PF3D7_1402300 (26S proteasome regulatory subunit RPN6) in Plasmodium falciparum [Q8IM66]

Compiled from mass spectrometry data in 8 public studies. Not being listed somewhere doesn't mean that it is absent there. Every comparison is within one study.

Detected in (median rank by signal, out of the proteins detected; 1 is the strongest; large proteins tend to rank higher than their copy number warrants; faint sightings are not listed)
  asexual blood stage (Plasmodium falciparum with Homo sapiens)  #550 of 5900 (1 study)
  gametocytes  #570 of 4300 (1 study)
  cultured cells  #590 of 3500 (3 studies, 250 to 790)
  stage V gametocytes  #660 of 2300 (1 study)
  cultured cells (Plasmodium falciparum with Homo sapiens)  #800 of 2500 (1 study)

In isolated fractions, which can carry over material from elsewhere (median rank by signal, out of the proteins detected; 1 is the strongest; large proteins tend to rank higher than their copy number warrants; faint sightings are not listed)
  gametocytes, 45-60% sucrose fraction  #460 of 1700 (1 study)

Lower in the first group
  GID1 knockout vs wild type — Plasmodium falciparum parasites in cultured human red blood cells, whole cell lysate — 1.6x (n=5)
  GID2 knockout vs wild type — Plasmodium falciparum parasites in cultured human red blood cells, whole cell lysate — 1.7x (n=5)

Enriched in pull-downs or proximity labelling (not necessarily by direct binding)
  PfSAMS-GFP-BirA pull-down vs wild-type NF54 control pull-down — streptavidin pull-downs from schizont-stage Plasmodium falciparum NF54 parasites cultured in human erythrocytes — 2x (n=3)